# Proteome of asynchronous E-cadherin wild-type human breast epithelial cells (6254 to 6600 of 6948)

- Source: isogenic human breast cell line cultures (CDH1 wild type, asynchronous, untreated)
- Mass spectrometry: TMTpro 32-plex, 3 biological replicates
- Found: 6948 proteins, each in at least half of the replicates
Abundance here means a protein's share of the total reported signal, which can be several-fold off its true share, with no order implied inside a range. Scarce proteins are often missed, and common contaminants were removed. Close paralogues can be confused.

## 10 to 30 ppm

| Gene | Protein name |
| --- | --- |
| ACTN3 | Alpha-actinin-3 |
| ADCY9 | Adenylate cyclase type 9 |
| AFG1L | AFG1-like ATPase |
| AGPAT3 | 1-acyl-sn-glycerol-3-phosphate acyltransferase gamma |
| AHR | Aryl hydrocarbon receptor |
| AKR1B10 | Aldo-keto reductase family 1 member B10 |
| AKT1S1 | Proline-rich AKT1 substrate 1 |
| AMDHD2 | N-acetylglucosamine-6-phosphate deacetylase |
| AREG | Amphiregulin |
| ARGLU1 | Arginine and glutamate-rich protein 1 |
| ARHGAP23 | Rho GTPase-activating protein 23 |
| ARHGEF17 | Rho guanine nucleotide exchange factor 17 |
| ARHGEF35 | Rho guanine nucleotide exchange factor 35 |
| ARHGEF40 | Rho guanine nucleotide exchange factor 40 |
| ARL13B | ADP-ribosylation factor-like protein 13B |
| ARRB1 | Beta-arrestin-1 |
| ATPAF1 | ATP synthase mitochondrial F1 complex assembly factor 1 |
| BCL7C | B-cell CLL/lymphoma 7 protein family member C |
| BRMS1L | Breast cancer metastasis-suppressor 1-like protein |
| BRPF1 | Peregrin |
| BRWD1 | Bromodomain and WD repeat-containing protein 1 |
| C14orf93 | Uncharacterized protein C14orf93 |
| C9orf40 | Uncharacterized protein C9orf40 |
| CABIN1 | Calcineurin-binding protein cabin-1 |
| CADPS2 | Calcium-dependent secretion activator 2 |
| CARD19 | Caspase recruitment domain-containing protein 19 |
| CASP2 | Caspase-2 |
| CBLL1 | E3 ubiquitin-protein ligase Hakai |
| CCDC167 | Coiled-coil domain-containing protein 167 |
| CCDC174 | Coiled-coil domain-containing protein 174 |
| CCDC61 | Centrosomal protein CCDC61 |
| CCDC82 | Coiled-coil domain-containing protein 82 |
| CCNT2 | Cyclin-T2 |
| CDC25B | M-phase inducer phosphatase 2 |
| CENPU | Centromere protein U |
| CES2 | Cocaine esterase |
| CFAP410 | Cilia- and flagella-associated protein 410 |
| CISD3 | CDGSH iron-sulfur domain-containing protein 3, mitochondrial |
| CLIC6 | Chloride intracellular channel protein 6 |
| CLSPN | Claspin |
| CNTLN | Centlein |
| CNTRL | Centriolin |
| COA1 | Cytochrome c oxidase assembly factor 1 homolog |
| COL12A1 | Collagen alpha-1(XII) chain |
| CTC1 | CST complex subunit CTC1 |
| CTSZ | Cathepsin Z |
| CWC25 | Pre-mRNA-splicing factor CWC25 homolog |
| CXADR | Coxsackievirus and adenovirus receptor |
| CYRIA | CYFIP-related Rac1 interactor A |
| DALRD3 | DALR anticodon-binding domain-containing protein 3 |
| DCTN6 | Dynactin subunit 6 |
| DCUN1D4 | DCN1-like protein 4 |
| DHRSX | Polyprenol dehydrogenase |
| DNAJC25 | DnaJ homolog subfamily C member 25 |
| DNASE2 | Deoxyribonuclease-2-alpha |
| DOCK8 | Dedicator of cytokinesis protein 8 |
| DPCD | Protein DPCD |
| EAF1 | ELL-associated factor 1 |
| EFCAB14 | EF-hand calcium-binding domain-containing protein 14 |
| ELL2 | RNA polymerase II elongation factor ELL2 |
| EPHB2 | Ephrin type-B receptor 2 |
| EPHB3 | Ephrin type-B receptor 3 |
| EXO1 | Exonuclease 1 |
| F8A1 | 40-kDa huntingtin-associated protein |
| FAAP100 | Fanconi anemia core complex-associated protein 100 |
| FAIM | Fas apoptotic inhibitory molecule 1 |
| FAM120C | Constitutive coactivator of PPAR-gamma-like protein 2 |
| FAP | Prolyl endopeptidase FAP |
| FBXL20 | F-box/LRR-repeat protein 20 |
| FBXL8 | F-box/LRR-repeat protein 8 |
| FOXJ2 | Forkhead box protein J2 |
| FRMD4B | FERM domain-containing protein 4B |
| FUT8 | Alpha-(1,6)-fucosyltransferase |
| GATM | Glycine amidinotransferase, mitochondrial |
| GNAQ | Guanine nucleotide-binding protein G(q) subunit alpha |
| GNG4 | Guanine nucleotide-binding protein G(I)/G(S)/G(O) subunit gamma-4 |
| GPATCH3 | G patch domain-containing protein 3 |
| GPBP1 | Vasculin |
| GPBP1L1 | Vasculin-like protein 1 |
| GPSM1 | G-protein-signaling modulator 1 |
| GRB10 | Growth factor receptor-bound protein 10 |
| GTF2IRD1 | General transcription factor II-I repeat domain-containing protein 1 |
| GXYLT1 | Glucoside xylosyltransferase 1 |
| HASPIN | Serine/threonine-protein kinase haspin |
| HS6ST2 | Heparan-sulfate 6-O-sulfotransferase 2 |
| ICE1 | Little elongation complex subunit 1 |
| INIP | SOSS complex subunit C |
| INPP5A | Inositol polyphosphate-5-phosphatase A |
| INPP5B | Type II inositol 1,4,5-trisphosphate 5-phosphatase |
| IRF5 | Interferon regulatory factor 5 |
| KIAA1191 | Putative monooxygenase p33MONOX |
| KIAA2013 | Uncharacterized protein KIAA2013 |
| KIFC3 | Kinesin-like protein KIFC3 |
| KMT5A | N-lysine methyltransferase KMT5A |
| KRBA1 | Protein KRBA1 |
| LGMN | Legumain |
| LIN7C | Protein lin-7 homolog C |
| LMBR1 | Limb region 1 protein homolog |
| LMBRD2 | G-protein coupled receptor-associated protein LMBRD2 |
| LRP10 | Low-density lipoprotein receptor-related protein 10 |
| LY6K | Lymphocyte antigen 6K |
| LYSMD1 | LysM and putative peptidoglycan-binding domain-containing protein 1 |
| LYSMD3 | LysM and putative peptidoglycan-binding domain-containing protein 3 |
| MAP2K7 | Dual specificity mitogen-activated protein kinase kinase 7 |
| MAP3K5 | Mitogen-activated protein kinase kinase kinase 5 |
| MAP4K2 | Mitogen-activated protein kinase kinase kinase kinase 2 |
| MARCHF6 | E3 ubiquitin-protein ligase MARCHF6 |
| MCRIP1 | Mapk-regulated corepressor-interacting protein 1 |
| MELTF | Melanotransferrin |
| MIEF1 | Mitochondrial dynamics protein MIEF1 |
| MR1 | Major histocompatibility complex class I-related protein 1 |
| MRPL17 | Large ribosomal subunit protein bL17m |
| MRPL23 | Large ribosomal subunit protein uL23m |
| MT-ATP6 | ATP synthase F(0) complex subunit a |
| MTCL1 | Microtubule cross-linking factor 1 |
| MTHFSD | Methenyltetrahydrofolate synthase domain-containing protein |
| MTRES1 | Mitochondrial transcription rescue factor 1 |
| MUS81 | Structure-specific endonuclease subunit MUS81 |
| MYL9 | Myosin regulatory light polypeptide 9 |
| MYORG | Myogenesis-regulating glycosidase |
| MZT1 | Mitotic-spindle organizing protein 1 |
| NAA38 | N-alpha-acetyltransferase 38, NatC auxiliary subunit |
| NBEA | Neurobeachin |
| NFKBIL1 | NF-kappa-B inhibitor-like protein 1 |
| NFYA | Nuclear transcription factor Y subunit alpha |
| NGLY1 | Peptide-N(4)-(N-acetyl-beta-glucosaminyl)asparagine amidase |
| NIT1 | Deaminated glutathione amidase |
| NKIRAS2 | NF-kappa-B inhibitor-interacting Ras-like protein 2 |
| NPC1 | NPC intracellular cholesterol transporter 1 |
| NPRL3 | GATOR1 complex protein NPRL3 |
| NRP2 | Neuropilin-2 |
| NSMCE4A | Non-structural maintenance of chromosomes element 4 homolog A |
| NSUN3 | tRNA (cytosine(34)-C(5))-methyltransferase, mitochondrial |
| NUDT6 | Nucleoside diphosphate-linked moiety X motif 6 |
| OPHN1 | Oligophrenin-1 |
| PABIR1 | PPP2R1A-PPP2R2A-interacting phosphatase regulator 1 |
| PCMTD2 | Protein-L-isoaspartate O-methyltransferase domain-containing protein 2 |
| PICK1 | PRKCA-binding protein |
| PIP4K2A | Phosphatidylinositol 5-phosphate 4-kinase type-2 alpha |
| PIP4P1 | Type 1 phosphatidylinositol 4,5-bisphosphate 4-phosphatase |
| PLCH2 | 1-phosphatidylinositol 4,5-bisphosphate phosphodiesterase eta-2 |
| PLEKHA7 | Pleckstrin homology domain-containing family A member 7 |
| POLR2K | DNA-directed RNA polymerases I, II, and III subunit RPABC4 |
| PPP1R13B | Apoptosis-stimulating of p53 protein 1 |
| PPP1R16A | Protein phosphatase 1 regulatory subunit 16A |
| PRKX | cAMP-dependent protein kinase catalytic subunit PRKX |
| PRMT6 | Protein arginine N-methyltransferase 6 |
| PRNP | Major prion protein |
| PROSER1 | Proline and serine-rich protein 1 |
| PRPF38B | Pre-mRNA-splicing factor 38B |
| PSEN2 | Presenilin-2 |
| PTAFR | Platelet-activating factor receptor |
| PTGR3 | Prostaglandin reductase 3 |
| PTK6 | Protein-tyrosine kinase 6 |
| R3HDM2 | R3H domain-containing protein 2 |
| RAB11FIP2 | Rab11 family-interacting protein 2 |
| RAPGEF1 | Rap guanine nucleotide exchange factor 1 |
| RAPGEF2 | Rap guanine nucleotide exchange factor 2 |
| RBM3 | RNA-binding protein 3 |
| RBM41 | RNA-binding protein 41 |
| RCE1 | CAAX prenyl protease 2 |
| REXO1 | RNA exonuclease 1 homolog |
| RGL2 | Ral guanine nucleotide dissociation stimulator-like 2 |
| RGS14 | Regulator of G-protein signaling 14 |
| RHBDF2 | Inactive rhomboid protein 2 |
| RIOK3 | Serine/threonine-protein kinase RIO3 |
| RNF138 | E3 ubiquitin-protein ligase RNF138 |
| RPS19BP1 | Active regulator of SIRT1 |
| RUSF1 | RUS family member 1 |
| SAP30L | Histone deacetylase complex subunit SAP30L |
| SATB2 | DNA-binding protein SATB2 |
| SCAI | Protein SCAI |
| SDHAF3 | Succinate dehydrogenase assembly factor 3, mitochondrial |
| SDR16C5 | Epidermal retinol dehydrogenase 2 |
| SETD1B | Histone-lysine N-methyltransferase SETD1B |
| SFT2D2 | Vesicle transport protein SFT2B |
| SH2B1 | SH2B adapter protein 1 |
| SH3D19 | SH3 domain-containing protein 19 |
| SIGMAR1 | Sigma non-opioid intracellular receptor 1 |
| SKI | Ski oncogene |
| SLC12A7 | Solute carrier family 12 member 7 |
| SLC15A4 | Solute carrier family 15 member 4 |
| SLC25A17 | Peroxisomal membrane protein PMP34 |
| SLC25A25 | Mitochondrial adenyl nucleotide antiporter SLC25A25 |
| SLC38A7 | Sodium-coupled neutral amino acid transporter 7 |
| SLC39A7 | Zinc transporter SLC39A7 |
| SLC9A6 | Sodium/hydrogen exchanger 6 |
| SMPDL3B | Acid sphingomyelinase-like phosphodiesterase 3b |
| SNRNP48 | U11/U12 small nuclear ribonucleoprotein 48 kDa protein |
| SNUPN | Snurportin-1 |
| SNX29 | Sorting nexin-29 |
| SNX30 | Sorting nexin-30 |
| SPAST | Spastin |
| SPPL3 | Signal peptide peptidase-like 3 |
| SPTBN4 | Spectrin beta chain, non-erythrocytic 4 |
| STXBP4 | Syntaxin-binding protein 4 |
| SUPT20H | Transcription factor SPT20 homolog |
| TBC1D12 | TBC1 domain family member 12 |
| TCHP | Trichoplein keratin filament-binding protein |
| TECPR1 | Tectonin beta-propeller repeat-containing protein 1 |
| TENT2 | Poly(A) RNA polymerase GLD2 |
| THUMPD2 | U6 snRNA (guanine-N(2))-methyltransferase THUMPD2 |
| TIAM1 | Rho guanine nucleotide exchange factor TIAM1 |
| TICRR | Treslin |
| TMA16 | Translation machinery-associated protein 16 |
| TMBIM6 | Bax inhibitor 1 |
| TMCO3 | Transmembrane and coiled-coil domain-containing protein 3 |
| TMEM120A | Transmembrane protein 120A |
| TMEM135 | Transmembrane protein 135 |
| TMEM161A | Transmembrane protein 161A |
| TMEM161B | Transmembrane protein 161B |
| TMEM59 | Transmembrane protein 59 |
| TNFAIP1 | BTB/POZ domain-containing adapter for CUL3-mediated RhoA degradation protein 2 |
| TNFRSF10A | Tumor necrosis factor receptor superfamily member 10A |
| TNFRSF6B | Tumor necrosis factor receptor superfamily member 6B |
| TRAF3IP1 | TRAF3-interacting protein 1 |
| TRIM22 | E3 ubiquitin-protein ligase TRIM22 |
| TRIM35 | E3 ubiquitin-protein ligase TRIM35 |
| TRIM41 | E3 ubiquitin-protein ligase TRIM41 |
| TRMO | tRNA (adenine(37)-N6)-methyltransferase |
| TSC22D2 | TSC22 domain family protein 2 |
| TSPAN6 | Tetraspanin-6 |
| TSTD2 | Thiosulfate sulfurtransferase/rhodanese-like domain-containing protein 2 |
| TTC5 | Tetratricopeptide repeat protein 5 |
| TUSC1 | Tumor suppressor candidate gene 1 protein |
| TXNDC16 | Thioredoxin domain-containing protein 16 |
| UBASH3B | Ubiquitin-associated and SH3 domain-containing protein B |
| UBIAD1 | UbiA prenyltransferase domain-containing protein 1 |
| USP54 | Ubiquitin carboxyl-terminal hydrolase 54 |
| UVSSA | UV-stimulated scaffold protein A |
| VPS37C | Vacuolar protein sorting-associated protein 37C |
| WDR19 | WD repeat-containing protein 19 |
| WDR83 | WD repeat domain-containing protein 83 |
| WWC1 | Protein KIBRA |
| XRCC3 | DNA repair protein XRCC3 |
| ZBED1 | E3 SUMO-protein ligase ZBED1 |
| ZC3H3 | Zinc finger CCCH domain-containing protein 3 |
| ZCCHC4 | rRNA N(6)-adenosine-methyltransferase ZCCHC4 |
| ZDHHC8 | Palmitoyltransferase ZDHHC8 |
| ZFAND2B | AN1-type zinc finger protein 2B |
| ZFP36L1 | mRNA decay activator protein ZFP36L1 |
| ZFTRAF1 | Zinc finger TRAF-type-containing protein 1 |
| ZMIZ1 | Zinc finger MIZ domain-containing protein 1 |
| ZNF511 | Zinc finger protein 511 |
| ZNF592 | Zinc finger protein 592 |
| ZNF646 | Zinc finger protein 646 |

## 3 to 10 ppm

| Gene | Protein |
| --- | --- |
| ABAT | 4-aminobutyrate aminotransferase, mitochondrial |
| ACAP3 | Arf-GAP with coiled-coil, ANK repeat and PH domain-containing protein 3 |
| ALPK1 | Alpha-protein kinase 1 |
| APOBEC3B | DNA dC->dU-editing enzyme APOBEC-3B |
| BLOC1S3 | Biogenesis of lysosome-related organelles complex 1 subunit 3 |
| BLTP1 | Bridge-like lipid transfer protein family member 1 |
| CA12 | Carbonic anhydrase 12 |
| CCDC102A | Coiled-coil domain-containing protein 102A |
| CCDC18 | Coiled-coil domain-containing protein 18 |
| CCDC77 | Coiled-coil domain-containing protein 77 |
| CD63 | CD63 antigen |
| CDK19 | Cyclin-dependent kinase 19 |
| CDR2L | Cerebellar degeneration-related protein 2-like |
| CENPQ | Centromere protein Q |
| CFAP299 | Cilia- and flagella-associated protein 299 |
| CHST14 | Carbohydrate sulfotransferase 14 |
| CIBAR1 | CBY1-interacting BAR domain-containing protein 1 |
| CLCN6 | H(+)/Cl(-) exchange transporter 6 |
| CLIC3 | Chloride intracellular channel protein 3 |
| CLN5 | Bis(monoacylglycero)phosphate synthase CLN5 |
| CRCP | DNA-directed RNA polymerase III subunit RPC9 |
| CRYL1 | Lambda-crystallin homolog |
| CTNNBIP1 | Beta-catenin-interacting protein 1 |
| DOK1 | Docking protein 1 |
| DOP1B | Protein DOP1B |
| DPM3 | Dolichol-phosphate mannosyltransferase subunit 3 |
| DUOX1 | Dual oxidase 1 |
| E4F1 | Transcription factor E4F1 |
| EAPP | E2F-associated phosphoprotein |
| ELOVL1 | Very long chain fatty acid elongase 1 |
| ERICH5 | Glutamate-rich protein 5 |
| ESRP1 | Epithelial splicing regulatory protein 1 |
| EVL | Ena/VASP-like protein |
| FBXL2 | F-box/LRR-repeat protein 2 |
| GK5 | Glycerol kinase 5 |
| GNPTAB | N-acetylglucosamine-1-phosphotransferase subunits alpha/beta |
| GRAMD4 | GRAM domain-containing protein 4 |
| HERC3 | Probable E3 ubiquitin-protein ligase HERC3 |
| HOMER2 | Homer protein homolog 2 |
| IL1RN | Interleukin-1 receptor antagonist protein |
| INSR | Insulin receptor |
| ITPRIPL2 | Inositol 1,4,5-trisphosphate receptor-interacting protein-like 2 |
| KATNBL1 | KATNB1-like protein 1 |
| KCNAB2 | Voltage-gated potassium channel subunit beta-2 |
| LCOR | Ligand-dependent corepressor |
| LGALS7 | Galectin-7 |
| LIPT2 | Octanoyl-[acyl-carrier-protein]:protein N-octanoyltransferase LIPT2, mitochondrial |
| LIX1L | LIX1-like protein |
| LRRK1 | Leucine-rich repeat serine/threonine-protein kinase 1 |
| MAP2K6 | Dual specificity mitogen-activated protein kinase kinase 6 |
| MARVELD2 | MARVEL domain-containing protein 2 |
| MBD6 | Methyl-CpG-binding domain protein 6 |
| MIF4GD | MIF4G domain-containing protein |
| MLH3 | DNA mismatch repair protein Mlh3 |
| MON1A | Vacuolar fusion protein MON1 homolog A |
| MPV17L2 | Mpv17-like protein 2 |
| MRPL52 | Large ribosomal subunit protein mL52 |
| MRPS24 | Small ribosomal subunit protein uS3m |
| MTFR2 | Mitochondrial fission regulator 2 |
| MTRF1 | Peptide chain release factor 1, mitochondrial |
| NEK2 | Serine/threonine-protein kinase Nek2 |
| NFATC3 | Nuclear factor of activated T-cells, cytoplasmic 3 |
| NPC2 | NPC intracellular cholesterol transporter 2 |
| OGFOD2 | 2-oxoglutarate and iron-dependent oxygenase domain-containing protein 2 |
| PAG1 | Phosphoprotein associated with glycosphingolipid-enriched microdomains 1 |
| PIDD1 | p53-induced death domain-containing protein 1 |
| PKIB | cAMP-dependent protein kinase inhibitor beta |
| PLEKHJ1 | Pleckstrin homology domain-containing family J member 1 |
| PLPP6 | Polyisoprenoid diphosphate/phosphate phosphohydrolase PLPP6 |
| POLD4 | DNA polymerase delta subunit 4 |
| POT1 | Protection of telomeres protein 1 |
| PSD3 | PH and SEC7 domain-containing protein 3 |
| PSMB10 | Proteasome subunit beta type-10 |
| R3HDM1 | R3H domain-containing protein 1 |
| RAD51B | DNA repair protein RAD51 homolog 2 |
| REV3L | DNA polymerase zeta catalytic subunit |
| RNF170 | E3 ubiquitin-protein ligase RNF170 |
| RPP14 | Ribonuclease P protein subunit p14 |
| SLC16A7 | Monocarboxylate transporter 2 |
| SLC30A6 | Zinc transporter 6 |
| SNRNP35 | U11/U12 small nuclear ribonucleoprotein 35 kDa protein |
| SNX11 | Sorting nexin-11 |
| SNX21 | Sorting nexin-21 |
| SPTBN5 | Spectrin beta chain, non-erythrocytic 5 |
| SPTLC3 | Serine palmitoyltransferase 3 |
| SRR | Serine racemase |
| STIL | SCL-interrupting locus protein |
| STK11 | Serine/threonine-protein kinase STK11 |
| TAB3 | TGF-beta-activated kinase 1 and MAP3K7-binding protein 3 |
| TAF7 | Transcription initiation factor TFIID subunit 7 |
| TINF2 | TERF1-interacting nuclear factor 2 |
| TMEM181 | Transmembrane protein 181 |
| TMEM230 | Transmembrane protein 230 |
| TNK1 | Non-receptor tyrosine-protein kinase TNK1 |
| TPK1 | Thiamine pyrophosphokinase 1 |
| TPRG1L | Tumor protein p63-regulated gene 1-like protein |
| USP30 | Ubiquitin carboxyl-terminal hydrolase 30 |
| WDR24 | GATOR2 complex protein WDR24 |
| ZFX | Zinc finger X-chromosomal protein |
| ZNF316 | Zinc finger protein 316 |
| ZNF740 | Zinc finger protein 740 |